yobI Uncharacterized membrane protein YobI in Bacillus subtilis

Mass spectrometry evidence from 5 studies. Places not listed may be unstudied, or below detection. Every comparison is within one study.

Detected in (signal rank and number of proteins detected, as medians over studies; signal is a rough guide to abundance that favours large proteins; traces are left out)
cultured cells [rank 890 of 1700 (4 studies, 300 to 1100)]
pellicle biofilm [rank 1100 of 2500 (1 study)]

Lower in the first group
3% ethanol (60 min) vs untreated, in stressosome deletion strain — Bacillus subtilis PY79 cells with clean deletion of rsbRA-rsbS and all other stressosome components — 1.9× (n=3)
3% ethanol (60 min) vs untreated, in rsbRA/rsbS stop-codon strain — Bacillus subtilis PY79 cells with stop codons in rsbRA and rsbS and deletion of other stressosome components — 4.8× (n=3)
30 min at 54 °C vs before heat shock, wild type — Bacillus subtilis cultures grown in LB medium at 37 °C — 2.4× (n=3)
20 h vs 8 h of biofilm growth — pellicle biofilm of Bacillus subtilis NCIB 3610 — 1.5× (n=3)